**Rattus norvegicus Mrpl24 Large ribosomal subunit protein uL24m**

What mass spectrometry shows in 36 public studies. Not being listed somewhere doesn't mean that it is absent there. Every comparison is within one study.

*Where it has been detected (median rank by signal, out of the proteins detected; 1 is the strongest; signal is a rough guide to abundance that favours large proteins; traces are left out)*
• atrial cardiomyocytes: no. 860 of 4400 (1 study)
• kidney tubules: no. 1100 of 5900 (1 study)
• glomerulus: no. 1400 of 6200 (1 study)
• skeletal muscle: no. 1300 of 3400 (1 study)
• left ventricle: no. 1700 of 5400 (1 study)
• cardiomyocytes: no. 1700 of 5500 (1 study)
• right ventricle: no. 1700 of 5300 (1 study)
• INS-1 832/13 cells: no. 1400 of 3200 (1 study)
• INS-1 cells: no. 1800 of 5000 (1 study)
• heart primordium: no. 2200 of 7200 (1 study)
• primitive heart tube: no. 2300 of 7100 (1 study)
• cultured neuronal cells: no. 2100 of 6300 (1 study)
• kidney: no. 2100 of 6200 (4 studies, 1500 to 2400)
• heart: no. 2000 of 4500 (6 studies, 1100 to 2600)
• INS-1E cells: no. 3200 of 10000 (1 study)
• testis: no. 2400 of 5600 (1 study)
• frontal cortex: no. 2200 of 4800 (1 study)
• heart left ventricle: no. 1900 of 3300 (2 studies, 1800 to 2000)
• left atrium: no. 2400 of 5600 (1 study)
• right atrium: no. 2500 of 5700 (1 study)
• liver: no. 2500 of 4100 (5 studies, 1200 to 2800)
• oligodendrocyte precursor cells: no. 2300 of 3400 (1 study)
• bone marrow mesenchymal stromal cells: no. 3500 of 7300 (1 study)
• NR8383 cells: no. 3300 of 6000 (1 study)
• neurointermediate lobe of pituitary: no. 3800 of 7400 (2 studies, 3400 to 4100)
• spinal cord: no. 3300 of 5700 (2 studies, 2200 to 4500)
• cortical neurons: no. 3200 of 4700 (1 study)
• hippocampus: no. 4500 of 8500 (2 studies, 4300 to 4700)

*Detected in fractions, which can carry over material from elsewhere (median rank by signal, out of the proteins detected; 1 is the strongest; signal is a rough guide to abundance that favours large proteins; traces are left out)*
• INS-1E cells, membranes: no. 1800 of 9300 (1 study)
• INS-1E cells, nucleus: no. 2500 of 9300 (1 study)

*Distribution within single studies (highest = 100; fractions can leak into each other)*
• left ventricle 100, right ventricle 93, left atrium 46, right atrium 43
• kidney 100, skeletal muscle 92, testis 48, lung 19
• fractions of INS-1E cells: membranes 100, nucleus 70, whole 48, cytoplasm 3

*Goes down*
• Tbx18 transduction vs GFP transduction — neonatal rat ventricular myocytes in culture — 1.3x (n=5)

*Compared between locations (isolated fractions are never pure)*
• cytoplasm vs total lysate — Rattus norvegicus INS-1E cells — 26x lower (n=3)
• membrane fraction vs total lysate — Rattus norvegicus INS-1E cells — 1.7x higher (n=3)
• left atrium vs left ventricle — heart tissue of rats — 2.2x lower (n=3)
• lung vs kidney — Rattus norvegicus — 5.4x lower (n=4)
• right atrium vs right ventricle — heart tissue of rats — 2.2x lower (n=3)
• testis vs kidney — Rattus norvegicus — 2x lower (n=4)